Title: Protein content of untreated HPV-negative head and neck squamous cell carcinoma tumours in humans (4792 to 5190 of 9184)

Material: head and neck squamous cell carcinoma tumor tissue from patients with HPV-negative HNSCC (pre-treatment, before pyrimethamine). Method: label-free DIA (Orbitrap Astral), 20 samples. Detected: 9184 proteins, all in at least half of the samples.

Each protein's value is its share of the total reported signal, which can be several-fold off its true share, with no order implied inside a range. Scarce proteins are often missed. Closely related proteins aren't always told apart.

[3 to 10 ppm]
- AAMP – Angio-associated migratory cell protein [Q13685]
- AATF – Protein AATF [Q9NY61]
- ACOT11 – Acyl-coenzyme A thioesterase 11 [Q8WXI4]
- ACP3 – Prostatic acid phosphatase [P15309]
- ACYP1 – Acylphosphatase-1 [P07311]
- ACYP2 – Acylphosphatase-2 [P14621]
- ADH1B – All-trans-retinol dehydrogenase [NAD(+)] ADH1B [P00325]
- ADPRH – ADP-ribosylhydrolase ARH1 [P54922]
- AIDA – Axin interactor, dorsalization-associated protein [Q96BJ3]
- AIF1L – Allograft inflammatory factor 1-like [Q9BQI0]
- AIFM2 – Ferroptosis suppressor protein 1 [Q9BRQ8]
- AKAP17A – A-kinase anchor protein 17A [Q02040]
- ALDH1L1 – Cytosolic 10-formyltetrahydrofolate dehydrogenase [O75891]
- ALDH3B1 – Aldehyde dehydrogenase family 3 member B1 [P43353]
- ALG6 – Dolichyl pyrophosphate Man9GlcNAc2 alpha-1,3-glucosyltransferase [Q9Y672]
- ANGPTL2 – Angiopoietin-related protein 2 [Q9UKU9]
- ANK2 – Ankyrin-2 [Q01484]
- ANLN – Anillin [Q9NQW6]
- ANXA9 – Annexin A9 [O76027]
- AOC3 – Amine oxidase [copper-containing] 3 [Q16853]
- APOO – MICOS complex subunit MIC26 [Q9BUR5]
- ARFIP2 – Arfaptin-2 [P53365]
- ARHGAP30 – Rho GTPase-activating protein 30 [Q7Z6I6]
- ARL6IP4 – ADP-ribosylation factor-like protein 6-interacting protein 4 [Q66PJ3]
- ARMT1 – Damage-control phosphatase ARMT1 [Q9H993]
- ARNT – Aryl hydrocarbon receptor nuclear translocator [P27540]
- ARRB2 – Beta-arrestin-2 [P32121]
- ASDURF – ASNSD1 upstream open reading frame protein [L0R819]
- ASH2L – Set1/Ash2 histone methyltransferase complex subunit ASH2 [Q9UBL3]
- ASPSCR1 – Tether containing UBX domain for GLUT4 [Q9BZE9]
- ATP2B1 – Plasma membrane calcium-transporting ATPase 1 [P20020]
- ATXN1 – Ataxin-1 [P54253]
- ATXN7 – Ataxin-7 [O15265]
- BAG1 – BAG family molecular chaperone regulator 1 [Q99933]
- BAIAP2L1 – BAR/IMD domain-containing adapter protein 2-like 1 [Q9UHR4]
- BPIFB1 – BPI fold-containing family B member 1 [Q8TDL5]
- BRAP – BRCA1-associated protein [Q7Z569]
- BTAF1 – TATA-binding protein-associated factor 172 [O14981]
- C1D – Nuclear nucleic acid-binding protein C1D [Q13901]
- CALCOCO1 – Calcium-binding and coiled-coil domain-containing protein 1 [Q9P1Z2]
- CALCOCO2 – Calcium-binding and coiled-coil domain-containing protein 2 [Q13137]
- CAMK4 – Calcium/calmodulin-dependent protein kinase type IV [Q16566]
- CAMKK2 – Calcium/calmodulin-dependent protein kinase kinase 2 [Q96RR4]
- CAMSAP1 – Calmodulin-regulated spectrin-associated protein 1 [Q5T5Y3]
- CAMSAP3 – Calmodulin-regulated spectrin-associated protein 3 [Q9P1Y5]
- CAP2 – Adenylyl cyclase-associated protein 2 [P40123]
- CCDC88A – Girdin [Q3V6T2]
- CCNB1 – G2/mitotic-specific cyclin-B1 [P14635]
- CD2BP2 – CD2 antigen cytoplasmic tail-binding protein 2 [O95400]
- CD5L – CD5 antigen-like [O43866]
- CDC123 – Translation initiation factor eIF2 assembly protein [O75794]
- CDC27 – Cell division cycle protein 27 homolog [P30260]
- CDK6 – Cyclin-dependent kinase 6 [Q00534]
- CDK9 – Cyclin-dependent kinase 9 [P50750]
- CDKN2D – Cyclin-dependent kinase 4 inhibitor D [P55273]
- CEMIP2 – Cell surface hyaluronidase CEMIP2 [Q9UHN6]
- CENPC – Centromere protein C [Q03188]
- CEPT1 – Choline/ethanolaminephosphotransferase 1 [Q9Y6K0]
- CHCHD6 – MICOS complex subunit MIC25 [Q9BRQ6]
- CHM – Rab proteins geranylgeranyltransferase component A 1 [P24386]
- CHUK – Inhibitor of nuclear factor kappa-B kinase subunit alpha [O15111]
- CILP – Cartilage intermediate layer protein 1 [O75339]
- CLEC11A – C-type lectin domain family 11 member A [Q9Y240]
- CLSTN1 – Calsyntenin-1 [O94985]
- CNNM4 – Metal transporter CNNM4 [Q6P4Q7]
- CNPY3 – Protein canopy homolog 3 [Q9BT09]
- COG4 – Conserved oligomeric Golgi complex subunit 4 [Q9H9E3]
- COMMD2 – COMM domain-containing protein 2 [Q86X83]
- CPD – Carboxypeptidase D [O75976]
- CRP – C-reactive protein [P02741]
- CRTC2 – CREB-regulated transcription coactivator 2 [Q53ET0]
- CRTC3 – CREB-regulated transcription coactivator 3 [Q6UUV7]
- CRYL1 – Lambda-crystallin homolog [Q9Y2S2]
- CXCL10 – C-X-C motif chemokine 10 [P02778]
- CXXC1 – CXXC-type zinc finger protein 1 [Q9P0U4]
- CYP4F11 – Cytochrome P450 4F11 [Q9HBI6]
- CYTH2 – Cytohesin-2 [Q99418]
- DCAF11 – DDB1- and CUL4-associated factor 11 [Q8TEB1]
- DCP1A – mRNA-decapping enzyme 1A [Q9NPI6]
- DDX19B – ATP-dependent RNA helicase DDX19B [Q9UMR2]
- DDX60L – Probable ATP-dependent RNA helicase DDX60-like [Q5H9U9]
- DGUOK – Deoxyguanosine kinase, mitochondrial [Q16854]
- DHX58 – ATP-dependent RNA helicase DHX58 [Q96C10]
- DIS3L2 – DIS3-like exonuclease 2 [Q8IYB7]
- DNAH17 – Dynein axonemal heavy chain 17 [Q9UFH2]
- DNAJA3 – DnaJ homolog subfamily A member 3, mitochondrial [Q96EY1]
- DOCK10 – Dedicator of cytokinesis protein 10 [Q96BY6]
- DOCK11 – Dedicator of cytokinesis protein 11 [Q5JSL3]
- DOHH – Deoxyhypusine hydroxylase [Q9BU89]
- DPF2 – Zinc finger protein ubi-d4 [Q92785]
- DSE – Dermatan-sulfate epimerase [Q9UL01]
- DTNBP1 – Dysbindin [Q96EV8]
- E2F4 – Transcription factor E2F4 [Q16254]
- EDC3 – Enhancer of mRNA-decapping protein 3 [Q96F86]
- EEPD1 – Endonuclease/exonuclease/phosphatase family domain-containing protein 1 [Q7L9B9]
- EFR3A – Protein EFR3 homolog A [Q14156]
- EIF1AD – Probable RNA-binding protein EIF1AD [Q8N9N8]
- ELMO2 – Engulfment and cell motility protein 2 [Q96JJ3]
- EMC4 – ER membrane protein complex subunit 4 [Q5J8M3]
- EMC8 – ER membrane protein complex subunit 8 [O43402]
- ENDOU – Uridylate-specific endoribonuclease [P21128]
- ENG – Endoglin [P17813]
- EOGT – EGF domain-specific O-linked N-acetylglucosamine transferase [Q5NDL2]
- EPCAM – Epithelial cell adhesion molecule [P16422]
- ERCC2 – General transcription and DNA repair factor IIH helicase subunit XPD [P18074]
- EXOSC7 – Exosome complex component RRP42 [Q15024]
- F5 – Coagulation factor V [P12259]
- FAF1 – FAS-associated factor 1 [Q9UNN5]
- FAM168A – Protein FAM168A [Q92567]
- FAM83G – Protein FAM83G [A6ND36]
- FAM91A1 – Protein FAM91A1 [Q658Y4]
- FANCI – Fanconi anemia group I protein [Q9NVI1]
- FARS2 – Phenylalanine--tRNA ligase, mitochondrial [O95363]
- FBN2 – Fibrillin-2 [P35556]
- FCGBP – IgGFc-binding protein [Q9Y6R7]
- FDX2 – Ferredoxin-2, mitochondrial [Q6P4F2]
- FGD3 – FYVE, RhoGEF and PH domain-containing protein 3 [Q5JSP0]
- FHIP1B – FHF complex subunit HOOK-interacting protein 1B [Q8N612]
- FIG4 – Polyphosphoinositide phosphatase [Q92562]
- FMO3 – Flavin-containing monooxygenase 3 [P31513]
- FNDC3B – Fibronectin type III domain-containing protein 3B [Q53EP0]
- FTO – Alpha-ketoglutarate-dependent dioxygenase FTO [Q9C0B1]
- FTSJ3 – pre-rRNA 2'-O-ribose RNA methyltransferase FTSJ3 [Q8IY81]
- FYTTD1 – UAP56-interacting factor [Q96QD9]
- GABARAP – Gamma-aminobutyric acid receptor-associated protein [O95166]
- GALK2 – N-acetylgalactosamine kinase [Q01415]
- GCSH – Glycine cleavage system H protein, mitochondrial [P23434]
- GDPD3 – Lysophospholipase D GDPD3 [Q7L5L3]
- GEMIN5 – Gem-associated protein 5 [Q8TEQ6]
- GET4 – Golgi to ER traffic protein 4 homolog [Q7L5D6]
- GGA3 – ADP-ribosylation factor-binding protein GGA3 [Q9NZ52]
- GIMAP8 – GTPase IMAP family member 8 [Q8ND71]
- GLIPR1 – Glioma pathogenesis-related protein 1 [P48060]
- GNA15 – Guanine nucleotide-binding protein subunit alpha-15 [P30679]
- GNG10 – Guanine nucleotide-binding protein G(I)/G(S)/G(O) subunit gamma-10 [P50151]
- GNL2 – Nucleolar GTP-binding protein 2 [Q13823]
- GP1BB – Platelet glycoprotein Ib beta chain [P13224]
- GPATCH8 – G patch domain-containing protein 8 [Q9UKJ3]
- GPC4 – Glypican-4 [O75487]
- GPD1L – Glycerol-3-phosphate dehydrogenase 1-like protein [Q8N335]
- GPSM3 – G-protein-signaling modulator 3 [Q9Y4H4]
- GPX2 – Glutathione peroxidase 2 [P18283]
- GRSF1 – G-rich sequence factor 1 [Q12849]
- GSKIP – GSK3B-interacting protein [Q9P0R6]
- GTDC1 – tRNA-queuosine alpha-mannosyltransferase [Q4AE62]
- HAL – Histidine ammonia-lyase [P42357]
- HAUS6 – HAUS augmin-like complex subunit 6 [Q7Z4H7]
- HDAC4 – Histone deacetylase 4 [P56524]
- HDHD2 – Haloacid dehalogenase-like hydrolase domain-containing protein 2 [Q9H0R4]
- HERC5 – E3 ISG15--protein ligase HERC5 [Q9UII4]
- HEXIM1 – Protein HEXIM1 [O94992]
- HIF1AN – Hypoxia-inducible factor 1-alpha inhibitor [Q9NWT6]
- HIRA – Protein HIRA [P54198]
- HLA-DQA1 – HLA class II histocompatibility antigen, DQ alpha 1 chain [P01909]
- HMCES – Abasic site processing protein HMCES [Q96FZ2]
- HSD17B8 – (3R)-3-hydroxyacyl-CoA dehydrogenase [Q92506]
- HSPA12B – Heat shock 70 kDa protein 12B [Q96MM6]
- HTRA3 – Serine protease HTRA3 [P83110]
- IBA57 – Iron-sulfur cluster assembly factor IBA57, mitochondrial [Q5T440]
- IFI44 – Interferon-induced protein 44 [Q8TCB0]
- IFIH1 – Interferon-induced helicase C domain-containing protein 1 [Q9BYX4]
- IFT27 – Intraflagellar transport protein 27 homolog [Q9BW83]
- IGFBP2 – Insulin-like growth factor-binding protein 2 [P18065]
- IGFBP4 – Insulin-like growth factor-binding protein 4 [P22692]
- IGKV1D-13/IGKV1-13 – Immunoglobulin kappa variable 1D-13 [A0A0B4J2D9]
- IGKV2-40 – Immunoglobulin kappa variable 2-40 [A0A087WW87]
- IPO13 – Importin-13 [O94829]
- ISYNA1 – Inositol-3-phosphate synthase 1 [Q9NPH2]
- KANK1 – KN motif and ankyrin repeat domain-containing protein 1 [Q14678]
- KANK2 – KN motif and ankyrin repeat domain-containing protein 2 [Q63ZY3]
- KAT7 – Histone acetyltransferase KAT7 [O95251]
- KIF11 – Kinesin-like protein KIF11 [P52732]
- KIF4A – Chromosome-associated kinesin KIF4A [O95239]
- KLK9 – Kallikrein-9 [Q9UKQ9]
- KRI1 – Protein KRI1 homolog [Q8N9T8]
- KRT24 – Keratin, type I cytoskeletal 24 [Q2M2I5]
- LEMD3 – Inner nuclear membrane protein Man1 [Q9Y2U8]
- LENG8 – Leukocyte receptor cluster member 8 [Q96PV6]
- LIG1 – DNA ligase 1 [P18858]
- LIMD1 – LIM domain-containing protein 1 [Q9UGP4]
- LMOD1 – Leiomodin-1 [P29536]
- LOX – Protein-lysine 6-oxidase [P28300]
- LPAR1 – Lysophosphatidic acid receptor 1 [Q92633]
- LRRC8E – Volume-regulated anion channel subunit LRRC8E [Q6NSJ5]
- LSR – Lipolysis-stimulated lipoprotein receptor [Q86X29]
- LY75 – Lymphocyte antigen 75 [O60449]
- LZTS1 – Leucine zipper putative tumor suppressor 1 [Q9Y250]
- MBD2 – Methyl-CpG-binding domain protein 2 [Q9UBB5]
- MBD3 – Methyl-CpG-binding domain protein 3 [O95983]
- MBOAT2 – Membrane-bound glycerophospholipid O-acyltransferase 2 [Q6ZWT7]
- MFF – Mitochondrial fission factor [Q9GZY8]
- MGAM – Maltase-glucoamylase [O43451]
- MPC2 – Mitochondrial pyruvate carrier 2 [O95563]
- MPDU1 – Mannose-P-dolichol utilization defect 1 protein [O75352]
- MPP1 – 55 kDa erythrocyte membrane protein [Q00013]
- MPZL2 – Myelin protein zero-like protein 2 [O60487]
- MRPL1 – Large ribosomal subunit protein uL1m [Q9BYD6]
- MRPL14 – Large ribosomal subunit protein uL14m [Q6P1L8]
- MRPL17 – Large ribosomal subunit protein bL17m [Q9NRX2]
- MRPL27 – Large ribosomal subunit protein bL27m [Q9P0M9]
- MRPL48 – Large ribosomal subunit protein mL48 [Q96GC5]
- MRPS10 – Small ribosomal subunit protein uS10m [P82664]
- MRPS2 – Small ribosomal subunit protein uS2m [Q9Y399]
- MSMO1 – Methylsterol monooxygenase 1 [Q15800]
- MSTO1 – Protein misato homolog 1 [Q9BUK6]
- MTHFD1L – Monofunctional C1-tetrahydrofolate synthase, mitochondrial [Q6UB35]
- MTHFSD – Methenyltetrahydrofolate synthase domain-containing protein [Q2M296]
- MTMR9 – Myotubularin-related protein 9 [Q96QG7]
- MTSS1 – Protein MTSS 1 [O43312]
- MUC1 – Mucin-1 [P15941]
- NAA20 – N-alpha-acetyltransferase 20 [P61599]
- NAA25 – N-alpha-acetyltransferase 25, NatB auxiliary subunit [Q14CX7]
- NADK – NAD kinase [O95544]
- NBDY – Negative regulator of P-body association [A0A0U1RRE5]
- NCK1 – SH2/SH3 adapter protein NCK1 [P16333]
- NCK2 – Cytoplasmic protein NCK2 [O43639]
- NDUFAF3 – NADH dehydrogenase [ubiquinone] 1 alpha subcomplex assembly factor 3 [Q9BU61]
- NFIA – Nuclear factor 1 A-type [Q12857]
- NFU1 – NFU1 iron-sulfur cluster scaffold homolog, mitochondrial [Q9UMS0]
- NKAP – NF-kappa-B-activating protein [Q8N5F7]
- NOL10 – Nucleolar protein 10 [Q9BSC4]
- NOL11 – Nucleolar protein 11 [Q9H8H0]
- NOP16 – Nucleolar protein 16 [Q9Y3C1]
- NOSIP – Nitric oxide synthase-interacting protein [Q9Y314]
- NRBF2 – Nuclear receptor-binding factor 2 [Q96F24]
- NRP1 – Neuropilin-1 [O14786]
- NUDT4B – Diphosphoinositol polyphosphate phosphohydrolase NUDT4B [A0A024RBG1]
- NXT2 – NTF2-related export protein 2 [Q9NPJ8]
- OCLN – Occludin [Q16625]
- OMD – Osteomodulin [Q99983]
- OVCA2 – Esterase OVCA2 [Q8WZ82]
- P3H3 – Prolyl 3-hydroxylase 3 [Q8IVL6]
- P3H4 – Endoplasmic reticulum protein SC65 [Q92791]
- PABPN1 – Polyadenylate-binding protein 2 [Q86U42]
- PACS1 – Phosphofurin acidic cluster sorting protein 1 [Q6VY07]
- PAF1 – RNA polymerase II-associated factor 1 homolog [Q8N7H5]
- PAK1IP1 – p21-activated protein kinase-interacting protein 1 [Q9NWT1]
- PDE4DIP – Myomegalin [Q5VU43]
- PEX16 – Peroxisomal membrane protein PEX16 [Q9Y5Y5]
- PFKFB2 – 6-phosphofructo-2-kinase/fructose-2,6-bisphosphatase 2 [O60825]
- PGGT1B – Geranylgeranyl transferase type-1 subunit beta [P53609]
- PGM2L1 – Glucose 1,6-bisphosphate synthase [Q6PCE3]
- PHACTR4 – Phosphatase and actin regulator 4 [Q8IZ21]
- PHC3 – Polyhomeotic-like protein 3 [Q8NDX5]
- PHRF1 – PHD and RING finger domain-containing protein 1 [Q9P1Y6]
- PIBF1 – Progesterone-induced-blocking factor 1 [Q8WXW3]
- PIGR – Polymeric immunoglobulin receptor [P01833]
- PIGS – GPI-anchor transamidase component PIGS [Q96S52]
- PIP4K2B – Phosphatidylinositol 5-phosphate 4-kinase type-2 beta [P78356]
- PLCL2 – Inactive phospholipase C-like protein 2 [Q9UPR0]
- PLXDC2 – Plexin domain-containing protein 2 [Q6UX71]
- PMM1 – Phosphomannomutase 1 [Q92871]
- PNKP – Bifunctional polynucleotide phosphatase/kinase [Q96T60]
- PNO1 – RNA-binding protein PNO1 [Q9NRX1]
- PNPLA6 – Patatin-like phospholipase domain-containing protein 6 [Q8IY17]
- POLE – DNA polymerase epsilon catalytic subunit A [Q07864]
- PPP1R11 – E3 ubiquitin-protein ligase PPP1R11 [O60927]
- PPP2R1B – Serine/threonine-protein phosphatase 2A 65 kDa regulatory subunit A beta isoform [P30154]
- PPP3CB – Serine/threonine-protein phosphatase 2B catalytic subunit beta isoform [P16298]
- PREX1 – Phosphatidylinositol 3,4,5-trisphosphate-dependent Rac exchanger 1 protein [Q8TCU6]
- PROM2 – Prominin-2 [Q8N271]
- PRR4 – Proline-rich protein 4 [Q16378]
- PSMG2 – Proteasome assembly chaperone 2 [Q969U7]
- PSMG3 – Proteasome assembly chaperone 3 [Q9BT73]
- PTDSS1 – Phosphatidylserine synthase 1 [P48651]
- PTGR2 – Prostaglandin reductase 2 [Q8N8N7]
- PTP4A2 – Protein tyrosine phosphatase type IVA 2 [Q12974]
- PTPRCAP – Protein tyrosine phosphatase receptor type C-associated protein [Q14761]
- PTPRJ – Receptor-type tyrosine-protein phosphatase eta [Q12913]
- PTTG1IP – Pituitary tumor-transforming gene 1 protein-interacting protein [P53801]
- PUDP – Pseudouridine-5'-phosphatase [Q08623]
- PUM2 – Pumilio homolog 2 [Q8TB72]
- PUS1 – Pseudouridylate synthase 1 homolog [Q9Y606]
- PYCR1 – Pyrroline-5-carboxylate reductase 1, mitochondrial [P32322]
- PYCR2 – Pyrroline-5-carboxylate reductase 2 [Q96C36]
- QRICH1 – Transcriptional regulator QRICH1 [Q2TAL8]
- RAB32 – Ras-related protein Rab-32 [Q13637]
- RAD9A – Cell cycle checkpoint control protein RAD9A [Q99638]
- RAI1 – Retinoic acid-induced protein 1 [Q7Z5J4]
- RARS2 – Probable arginine--tRNA ligase, mitochondrial [Q5T160]
- RASA4 – Ras GTPase-activating protein 4 [O43374]
- RASIP1 – Ras-interacting protein 1 [Q5U651]
- RB1CC1 – RB1-inducible coiled-coil protein 1 [Q8TDY2]
- RBFOX2 – RNA binding protein fox-1 homolog 2 [O43251]
- RBM34 – RNA-binding protein 34 [P42696]
- RBM47 – RNA-binding protein 47 [A0AV96]
- RELB – Transcription factor RelB [Q01201]
- REXO4 – RNA exonuclease 4 [Q9GZR2]
- RHBDF2 – Inactive rhomboid protein 2 [Q6PJF5]
- RING1 – E3 ubiquitin-protein ligase RING1 [Q06587]
- RMDN2 – Regulator of microtubule dynamics protein 2 [Q96LZ7]
- RNASE4 – Ribonuclease 4 [P34096]
- RNASE7 – Ribonuclease 7 [Q9H1E1]
- RNF126 – E3 ubiquitin-protein ligase RNF126 [Q9BV68]
- RNF181 – E3 ubiquitin-protein ligase RNF181 [Q9P0P0]
- RPP25L – Ribonuclease P protein subunit p25-like protein [Q8N5L8]
- RPS6KC1 – Ribosomal protein S6 kinase delta-1 [Q96S38]
- RPTN – Repetin [Q6XPR3]
- RRP1 – Ribosomal RNA processing protein 1 homolog A [P56182]
- RRP1B – Ribosomal RNA processing protein 1 homolog B [Q14684]
- RRS1 – Ribosome biogenesis regulatory protein homolog [Q15050]
- RXRB – Retinoic acid receptor RXR-beta [P28702]
- RYR1 – Ryanodine receptor 1 [P21817]
- SAMD4B – Protein Smaug homolog 2 [Q5PRF9]
- SARS2 – Serine--tRNA ligase, mitochondrial [Q9NP81]
- SASH3 – SAM and SH3 domain-containing protein 3 [O75995]
- SDF2 – Stromal cell-derived factor 2 [Q99470]
- SDF4 – 45 kDa calcium-binding protein [Q9BRK5]
- SELENOP – Selenoprotein P [P49908]
- SETD3 – Actin-histidine N-methyltransferase [Q86TU7]
- SETD7 – Histone-lysine N-methyltransferase SETD7 [Q8WTS6]
- SH2D5 – SH2 domain-containing protein 5 [Q6ZV89]
- SH3D19 – SH3 domain-containing protein 19 [Q5HYK7]
- SH3PXD2A – SH3 and PX domain-containing protein 2A [Q5TCZ1]
- SHROOM2 – Protein Shroom2 [Q13796]
- SIL1 – Nucleotide exchange factor SIL1 [Q9H173]
- SIPA1L1 – Signal-induced proliferation-associated 1-like protein 1 [O43166]
- SLC27A3 – Long-chain fatty acid transport protein 3 [Q5K4L6]
- SLC27A6 – Long-chain fatty acid transport protein 6 [Q9Y2P4]
- SLC35B2 – Adenosine 3'-phospho 5'-phosphosulfate transporter 1 [Q8TB61]
- SLC39A14 – Metal cation symporter ZIP14 [Q15043]
- SLURP1 – Secreted Ly-6/uPAR-related protein 1 [P55000]
- SMAD2 – Mothers against decapentaplegic homolog 2 [Q15796]
- SMAD5 – Mothers against decapentaplegic homolog 5 [Q99717]
- SMC5 – Structural maintenance of chromosomes protein 5 [Q8IY18]
- SMYD5 – Protein-lysine N-trimethyltransferase SMYD5 [Q6GMV2]
- SNRPE – Small nuclear ribonucleoprotein E [P62304]
- SNX18 – Sorting nexin-18 [Q96RF0]
- SNX33 – Sorting nexin-33 [Q8WV41]
- SNX8 – Sorting nexin-8 [Q9Y5X2]
- SOWAHC – Ankyrin repeat domain-containing protein SOWAHC [Q53LP3]
- SQLE – Squalene monooxygenase [Q14534]
- SRPX2 – Sushi repeat-containing protein SRPX2 [O60687]
- STAP2 – Signal-transducing adaptor protein 2 [Q9UGK3]
- STARD7 – StAR-related lipid transfer protein 7, mitochondrial [Q9NQZ5]
- STK38L – Serine/threonine-protein kinase 38-like [Q9Y2H1]
- STX17 – Syntaxin-17 [P56962]
- STX5 – Syntaxin-5 [Q13190]
- SUPV3L1 – ATP-dependent RNA helicase SUPV3L1, mitochondrial [Q8IYB8]
- SYNRG – Synergin gamma [Q9UMZ2]
- TAF6 – Transcription initiation factor TFIID subunit 6 [P49848]
- TBC1D10C – Carabin [Q8IV04]
- TBC1D24 – TBC1 domain family member 24 [Q9ULP9]
- TDG – G/T mismatch-specific thymine DNA glycosylase [Q13569]
- TENM2 – Teneurin-2 [Q9NT68]
- TEP1 – Telomerase protein component 1 [Q99973]
- THOC2 – THO complex subunit 2 [Q8NI27]
- THOC5 – THO complex subunit 5 [Q13769]
- THTPA – Thiamine-triphosphatase [Q9BU02]
- TMBIM6 – Bax inhibitor 1 [P55061]
- TMEM14C – Transmembrane protein 14C [Q9P0S9]
- TMEM165 – Putative divalent cation/proton antiporter TMEM165 [Q9HC07]
- TMEM40 – Transmembrane protein 40 [Q8WWA1]
- TMEM79 – Transmembrane protein 79 [Q9BSE2]
- TMPRSS11D – Transmembrane protease serine 11D [O60235]
- TMSB4X – Thymosin beta-4 [P62328]
- TOR3A – Torsin-3A [Q9H497]
- TRAM2 – Translocating chain-associated membrane protein 2 [Q15035]
- TRAPPC10 – Trafficking protein particle complex subunit 10 [P48553]
- TRAPPC11 – Trafficking protein particle complex subunit 11 [Q7Z392]
- TRIAP1 – TP53-regulated inhibitor of apoptosis 1 [O43715]
- TRIM11 – E3 ubiquitin-protein ligase TRIM11 [Q96F44]
- TRIM26 – Tripartite motif-containing protein 26 [Q12899]
- TRIM72 – Tripartite motif-containing protein 72 [Q6ZMU5]
- TRNT1 – CCA tRNA nucleotidyltransferase 1, mitochondrial [Q96Q11]
- TSC22D2 – TSC22 domain family protein 2 [O75157]
- TSSC4 – U5 small nuclear ribonucleoprotein TSSC4 [Q9Y5U2]
- TTC9C – Tetratricopeptide repeat protein 9C [Q8N5M4]
- TYSND1 – Peroxisomal leader peptide-processing protease [Q2T9J0]
- UBE2J1 – Ubiquitin-conjugating enzyme E2 J1 [Q9Y385]
- UBE2R2 – Ubiquitin-conjugating enzyme E2 R2 [Q712K3]
- UBE3A – Ubiquitin-protein ligase E3A [Q05086]
- UBR7 – Putative E3 ubiquitin-protein ligase UBR7 [Q8N806]
- UEVLD – Ubiquitin-conjugating enzyme E2 variant 3 [Q8IX04]
- UGT1A6 – UDP-glucuronosyltransferase 1A6 [P19224]
- UGT1A7 – UDP-glucuronosyltransferase 1A7 [Q9HAW7]
- URI1 – Unconventional prefoldin RPB5 interactor 1 [O94763]
- UTP3 – Something about silencing protein 10 [Q9NQZ2]
- VIRMA – Protein virilizer homolog [Q69YN4]
- VNN2 – Pantetheine hydrolase VNN2 [O95498]
- VPS33B – Vacuolar protein sorting-associated protein 33B [Q9H267]
- VPS52 – Vacuolar protein sorting-associated protein 52 homolog [Q8N1B4]
- VRK1 – Serine/threonine-protein kinase VRK1 [Q99986]
- WASH6P – WAS protein family homolog 6 [Q9NQA3]
- WASHC3 – WASH complex subunit 3 [Q9Y3C0]
- WDHD1 – WD repeat and HMG-box DNA-binding protein 1 [O75717]
- WFDC12 – WAP four-disulfide core domain protein 12 [Q8WWY7]
- WLS – Protein wntless homolog [Q5T9L3]
- XAF1 – XIAP-associated factor 1 [Q6GPH4]
- ZAP70 – Tyrosine-protein kinase ZAP-70 [P43403]
- ZC3H11A – Zinc finger CCCH domain-containing protein 11A [O75152]
- ZC3H7B – Zinc finger CCCH domain-containing protein 7B [Q9UGR2]
- ZEB2 – Zinc finger E-box-binding homeobox 2 [O60315]
- ZFAND6 – AN1-type zinc finger protein 6 [Q6FIF0]
- ZGPAT – Zinc finger CCCH-type with G patch domain-containing protein [Q8N5A5]
- ZNF143 – Zinc finger protein 143 [P52747]
- ZNF318 – Zinc finger protein 318 [Q5VUA4]
- ZNF384 – Zinc finger protein 384 [Q8TF68]
- ZNF579 – Zinc finger protein 579 [Q8NAF0]